# Calcium-transporting ATPase type 2C member 2 (Atp2c2), Rattus norvegicus

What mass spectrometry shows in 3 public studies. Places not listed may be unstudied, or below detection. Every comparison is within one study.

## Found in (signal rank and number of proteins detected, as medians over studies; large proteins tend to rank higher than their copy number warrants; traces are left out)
- INS-1E cells; #4000 of 10000 (1 study)
- submandibular gland; #3000 of 4700 (1 study)

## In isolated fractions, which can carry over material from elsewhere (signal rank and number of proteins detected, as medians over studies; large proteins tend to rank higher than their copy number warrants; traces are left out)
- INS-1E cells, membranes; #2300 of 9300 (1 study)

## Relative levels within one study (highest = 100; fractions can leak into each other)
- fractions of INS-1E cells: membranes 100, nucleus 58, whole 47, cytoplasm 25

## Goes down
- thapsigargin 200 nM (24 h) vs untreated, in rat INS-1E insulinoma cells: 1.3x (n=2)

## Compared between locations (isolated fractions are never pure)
- cytoplasm vs total lysate, in Rattus norvegicus INS-1E cells: 2.7x lower (n=3)
- membrane fraction vs total lysate, in Rattus norvegicus INS-1E cells: 1.7x higher (n=3)